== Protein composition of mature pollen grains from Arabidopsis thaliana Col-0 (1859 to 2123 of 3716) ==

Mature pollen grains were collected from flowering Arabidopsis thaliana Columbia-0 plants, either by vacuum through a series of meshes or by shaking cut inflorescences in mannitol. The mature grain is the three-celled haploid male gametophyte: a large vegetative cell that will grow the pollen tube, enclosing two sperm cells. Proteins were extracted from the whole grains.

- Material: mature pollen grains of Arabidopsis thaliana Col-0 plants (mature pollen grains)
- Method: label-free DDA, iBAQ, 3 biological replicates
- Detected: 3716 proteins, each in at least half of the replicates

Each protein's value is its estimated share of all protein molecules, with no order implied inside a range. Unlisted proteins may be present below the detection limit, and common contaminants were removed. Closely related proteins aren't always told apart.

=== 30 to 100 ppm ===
gene_name	protein
AAP19-1/AAP19-2	AP-1 complex subunit sigma-1
ABH1	Nuclear cap-binding protein subunit 1
ACA7	Putative calcium-transporting ATPase 7, plasma membrane-type
ACS	Acetyl-coenzyme A synthetase, chloroplastic/glyoxysomal
ADK	Adenylate kinase 1, chloroplastic
ADT2	Arogenate dehydratase/prephenate dehydratase 2, chloroplastic
ALDH10A8	Aminoaldehyde dehydrogenase ALDH10A8, chloroplastic
ALDH2B7	Aldehyde dehydrogenase family 2 member B7, mitochondrial
ALDH5F1	Succinate-semialdehyde dehydrogenase, mitochondrial
ALG9	Alpha-1,2-mannosyltransferase ALG9
APP1	Xaa-Pro aminopeptidase
APS2	ATP sulfurylase 2
APUM14	Pumilio homolog 14
APY1	Apyrase 1
ASB2/ASB1	Anthranilate synthase beta subunit 2, chloroplastic
At1g05205	At1g05205
At1g06760	Histone H1.1
At1g06900	Nardilysin-like
At1g10590	Nucleic acid-binding, OB-fold-like protein
At1g14010	Transmembrane emp24 domain-containing protein p24delta7
At1g15120	Complex III subunit VI
At1g18700	DNAJ heat shock N-terminal domain-containing protein
At1g20970	Calponin-like domain protein
At1g24360	3-oxoacyl-[acyl-carrier-protein] reductase, chloroplastic
At1g26740	Large ribosomal subunit protein bL32m
At1g28540	At1g28540
At1g29030	Apoptosis inhibitory protein 5 (API5)
At1g30070	Calcyclin-binding protein
At1g30630	Coatomer subunit epsilon-1
At1g33170	Probable methyltransferase PMT18
At1g44835	YbaK/aminoacyl-tRNA synthetase-associated domain-containing protein
At1g47278	IMS import disulfide relay-system CHCH-CHCH-like Cx9C domain-containing protein
At1g51730	Ubiquitin-conjugating enzyme family protein
At1g54290/At4g27130	Protein translation factor SUI1 homolog 2
At1g60770	Large ribosomal subunit protein mL101 (rPPR4)
At1g63810	Nucleolar protein
At1g65020	At1g65020
At1g67360	REF/SRPP-like protein At1g67360
At1g71780	WD repeat protein
At1g75560	DNA-binding protein
At1g77710	Ubiquitin-fold modifier 1
At1g78150	N-lysine methyltransferase
At2g15270	Expressed protein
At2g15860	BAT2 domain protein
At2g19385	At2g19385
At2g20060	Large ribosomal subunit protein uL4m
At2g21250	NAD(P)-linked oxidoreductase superfamily protein
At2g21290	Small ribosomal subunit protein bTHXm
At2g29780	Putative F-box/kelch-repeat protein At2g29780
At2g31240	Putative kinesin light chain
At2g31725	Expressed protein
At2g35410	Putative chloroplast RNA binding protein
At2g47970	NPL4-like protein 2
At3g01590	glucose-6-phosphate 1-epimerase
At3g01790	At1g01640
At3g04820	Pseudouridine synthase family protein
At3g17020	AT3g17020/K14A17_14
At3g21540	Transducin family protein / WD-40 repeat family protein
At3g22750	non-specific serine/threonine protein kinase
At3g23300	Probable methyltransferase PMT1
At3g28840	At3g28840
At3g52920	Transcriptional activator (DUF662)
At3g56820	AT3g56820/T8M16_150
At3g58140	Phenylalanine--tRNA ligase, chloroplastic/mitochondrial
At4g00755	F-box protein At4g00755
At4g11860	FAM63A-like protein (DUF544)
At4g13230	Uncharacterized protein At4g13230
At4g19880	Glutathione S-transferase family protein
At4g21105	At4g21108/At4g21108
At4g23670	AT4G23670 protein
At4g29480	AT4g29480/F17A13_300
At4g39150	AT4g39150/T22F8_50
At4g39880	Large ribosomal subunit protein uL23m
At5g01390	DNAJ heat shock family protein
At5g03250	BTB/POZ domain-containing protein At5g03250
At5g03905	Iron-sulfur assembly protein IscA-like 2, mitochondrial
At5g05990	AT5g05990/K18J17_19
At5g06830	CDK5RAP3 protein homolog
At5g09770	At5g09770
At5g10160	3-hydroxyacyl-[acyl-carrier-protein] dehydratase
At5g11900	Translation machinery-associated protein 22
At5g13450	ATP synthase subunit O, mitochondrial
At5g14240	Thioredoxin superfamily protein
At5g16930	AAA-type ATPase family protein
At5g18400	Anamorsin homolog
At5g20160	Ribosomal protein L7Ae/L30e/S12e/Gadd45 family protein
At5g23250	Succinate--CoA ligase [ADP-forming] subunit alpha-2, mitochondrial
At5g24490	30S ribosomal protein
At5g27710	At5g27710
At5g52370	28S ribosomal S34 protein
At5g58005	AT5G58005 protein
At5g59870	Probable histone H2A.7
At5g62550	Microtubule-associated futsch-like protein
ATNPC1	Patched family protein
ATRPAC42	DNA-directed RNA polymerase family protein
AXR1	NEDD8-activating enzyme E1 regulatory subunit AXR1
BGLU20	Beta-glucosidase 20
BGLU41	Putative beta-glucosidase 41
BIG3	Brefeldin A-inhibited guanine nucleotide-exchange protein 3
BOP1	Ribosome biogenesis protein BOP1 homolog
CAC2	Biotin carboxylase, chloroplastic
CAD1	Probable cinnamyl alcohol dehydrogenase 1
CAND7	Protein CANDIDATE G-PROTEIN COUPLED RECEPTOR 7
CASP	Protein CASP
CBP20	Nuclear cap-binding protein subunit 2
CDC48D	Cell division control protein 48 homolog D
CDI	Protein CDI
CDKA-1	Cyclin-dependent kinase A-1
CGR3	Probable pectin methylesterase CGR3
CHI1	Chalcone--flavanone isomerase 1
CID3	Polyadenylate-binding protein-interacting protein 3
CML25	Probable calcium-binding protein CML25
CML49	Probable calcium-binding protein CML49
COQ3	Ubiquinone biosynthesis O-methyltransferase, mitochondrial
CPK4	Calcium-dependent protein kinase 4
CPN10-1/CPN10-2	10 kDa chaperonin 1, chloroplastic
CRRSP18	Cysteine-rich repeat secretory protein 18
CSN4	COP9 signalosome complex subunit 4
CTEXP	Kinase family with ARM repeat domain-containing protein
CUL4	Cullin-4
CWINV2	Beta-fructofuranosidase, insoluble isoenzyme CWINV2
CYP18-2	Peptidyl-prolyl cis-trans isomerase CYP18-2
CYTC-2	Cytochrome c-2
DBR1	Lariat debranching enzyme
DGS1	Protein DGS1, mitochondrial
DHAR2	Glutathione S-transferase DHAR2
DHS2	Phospho-2-dehydro-3-deoxyheptonate aldolase 2, chloroplastic
DJA6	Chaperone protein dnaJ A6, chloroplastic
DL3860C	Adenylyl cyclase
EIF3B-2	Eukaryotic translation initiation factor 3 subunit B
EIF4B3	Eukaryotic translation initiation factor 4B3
ELF9	At5g16260
ENO3	Cytosolic enolase 3
ERF1-3	Eukaryotic peptide chain release factor subunit 1-3
EXA1	Protein ESSENTIAL FOR POTEXVIRUS ACCUMULATION 1
F21O3.19	2Fe-2S ferredoxin-like superfamily protein
FEN1	Flap endonuclease 1
FER1	Ferritin-1, chloroplastic
FIB1	rRNA 2'-O-methyltransferase fibrillarin 1
FIGL1	ATPase family AAA domain-containing protein FIGL1
FPS1	Farnesyl pyrophosphate synthase 1, mitochondrial
G6PD6	Glucose-6-phosphate 1-dehydrogenase 6, cytoplasmic
GAUT1	Polygalacturonate 4-alpha-galacturonosyltransferase
GAUT8	Galacturonosyltransferase 8
GEBPL	GLABROUS1 enhancer-binding protein-like
GLO1/GLO2	Glycolate oxidase 1
GLU1	Ferredoxin-dependent glutamate synthase 1, chloroplastic/mitochondrial
GLX2-4	Probable hydroxyacylglutathione hydrolase 2, chloroplastic
HCC1	Protein SCO1 homolog 1, mitochondrial
HCF136	Photosystem II stability/assembly factor HCF136, chloroplastic
HDA15	Histone deacetylase 15
HDA19	Histone deacetylase 19
HMGB5	High mobility group B protein 5
HPAT1	Hydroxyproline O-arabinosyltransferase 1
HPR2	Glyoxylate/hydroxypyruvate reductase A HPR2
HSBP	Heat shock factor-binding protein
IMPA4	Importin subunit alpha-4
KDSA1	2-dehydro-3-deoxyphosphooctonate aldolase 1
LHCA4	Chlorophyll a-b binding protein 4, chloroplastic
MBS2	Protein METHYLENE BLUE SENSITIVITY 2
MCM2	DNA replication licensing factor MCM2
MCM5	DNA replication licensing factor MCM5
MCM6	DNA replication licensing factor MCM6
MCM7	DNA replication licensing factor MCM7
MIA40	Mitochondrial intermembrane space import and assembly protein 40 homolog
MIF21.13	Rrp15p protein
MJE7.5	Uncharacterized protein
MORF2	Multiple organellar RNA editing factor 2, chloroplastic
MRO11.7	GPI-anchored adhesin-like protein
MS3	5-methyltetrahydropteroyltriglutamate--homocysteine methyltransferase 3, chloroplastic
MTHFR2	Methylenetetrahydrofolate reductase (NADH) 2
MTP9	Metal tolerance protein 9
MUD21.12	Ribosomal protein L25/Gln-tRNA synthetase, anti-codon-binding domain-containing protein
MUG13.8	Cystatin/monellin superfamily protein
MWD22.12	AT5G51180 protein
NAPRT2	Nicotinate phosphoribosyltransferase 2
NCBP	Eukaryotic translation initiation factor NCBP
NIT1/NIT2	Nitrilase 1
NLE1	Notchless protein homolog
NOC2	Nucleolar complex-associated protein 2
NPF2.8	Protein NRT1/ PTR FAMILY 2.8
NSUN5	25S rRNA (cytosine-C(5))-methyltransferase NSUN5
NUP98A	Nuclear pore complex protein NUP98A
OEP61	Outer envelope protein 61
OEP64	Outer envelope protein 64, chloroplastic
OPT2	Oligopeptide transporter 2
OSB3	Protein OSB3, chloroplastic/mitochondrial
P4H10	Probable prolyl 4-hydroxylase 10
P5CSB	Delta-1-pyrroline-5-carboxylate synthase B
PA200	Proteasome activator subunit 4
PAE11/PAE7	Pectin acetylesterase 11
PATROL1	Protein unc-13 homolog
PDIL2-2	Protein disulfide-isomerase like 2-2
PFP-ALPHA1	Pyrophosphate--fructose 6-phosphate 1-phosphotransferase subunit alpha 1
PGD1	6-phosphogluconate dehydrogenase, decarboxylating 1, chloroplastic
PHB3/PHB4	Prohibitin-3, mitochondrial
PHF1	SEC12-like protein 1
PIRL9	Plant intracellular Ras-group-related LRR protein 9
PLDDELTA	Phospholipase D delta
PP2AA1	Serine/threonine-protein phosphatase 2A 65 kDa regulatory subunit A alpha isoform
PPX1	Serine/threonine-protein phosphatase PP-X isozyme 1
PRS4	Ribose-phosphate pyrophosphokinase 4
PSAE1	Photosystem I reaction center subunit IV A, chloroplastic
PSAT	Phospholipid--sterol O-acyltransferase
PSBP1	Oxygen-evolving enhancer protein 2-1, chloroplastic
PTAC17	At1g80480
PTP1	Protein-tyrosine-phosphatase PTP1
PUR2	Phosphoribosylamine--glycine ligase, chloroplastic
PWP2	Periodic tryptophan protein 2
RABA2B	Ras-related protein RABA2b
RAD23A	Probable ubiquitin receptor RAD23a
RAD23B	Ubiquitin receptor RAD23b
RBP47B'	Polyadenylate-binding protein RBP47B'
RBSK	Ribokinase
RECA	DNA repair protein recA homolog 1, chloroplastic
RH28	DEAD-box ATP-dependent RNA helicase 28
RHD3	Protein ROOT HAIR DEFECTIVE 3
RHM3	Trifunctional UDP-glucose 4,6-dehydratase/UDP-4-keto-6-deoxy-D-glucose 3,5-epimerase/UDP-4-keto-L-rhamnose-reductase RHM3
RID2	18S rRNA (guanine-N(7))-methyltransferase RID2
RPA1A	Replication protein A 70 kDa DNA-binding subunit A
RPL1	Large ribosomal subunit protein uL1c
RPL14A	Large ribosomal subunit protein eL14z
rpl22	Large ribosomal subunit protein uL22c
RPL36A	Large ribosomal subunit protein eL36z
RPS12	Small ribosomal subunit protein uS12m
RPS4	Small ribosomal subunit protein uS4m
RPSaB	Small ribosomal subunit protein uS2y
RRP7	Ribosomal RNA-processing 7 protein
RSZ22A	Serine/arginine-rich splicing factor RSZ22A
SAE2	SUMO-activating enzyme subunit 2
SBT1.4	Subtilisin-like protease SBT1.4
SDC	Serine decarboxylase
SDRA	Short-chain dehydrogenase/reductase SDRA
SEC23D	Protein transport protein SEC23 D
SEH1	Protein SEH1
SES1	Nucleophosmin
SGS3	Protein SUPPRESSOR OF GENE SILENCING 3
SKS2	Monocopper oxidase-like protein SKS2
SNX2A	Sorting nexin 2A
SOX	Sulfite oxidase
SPMS	Spermine synthase
SPT16	FACT complex subunit SPT16
SRC2	Protein SRC2 homolog
SRM1	Transcription factor SRM1
SUN1	SUN domain-containing protein 1
SUN2	SUN domain-containing protein 2
SYP32	Syntaxin-32
T12H20.10	Phosphoenolpyruvate carboxylase family protein
TASH3	SH3 domain-containing protein
TET15	Tetraspanin-15
TH2	Bifunctional TH2 protein, mitochondrial
TOC132	Translocase of chloroplast 132, chloroplastic
UXS2	UDP-glucuronic acid decarboxylase 2
VHA-E2	V-type proton ATPase subunit E2
VHA-H	V-type proton ATPase subunit H
XPO1	Protein EXPORTIN 1A

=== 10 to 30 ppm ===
gene	protein
At1g07210	Small ribosomal subunit protein bS18c
At2g45060	Alanine-tRNA ligase
At5g27990	At5g27990
DECOY	Large ribosomal subunit protein mL46
FOLD2	Bifunctional protein FolD 2
MXC17.8	AT5g24690/MXC17_8
PGIC	Glucose-6-phosphate isomerase, cytosolic
PME5	Pectinesterase 5
TOL3	TOM1-like protein 3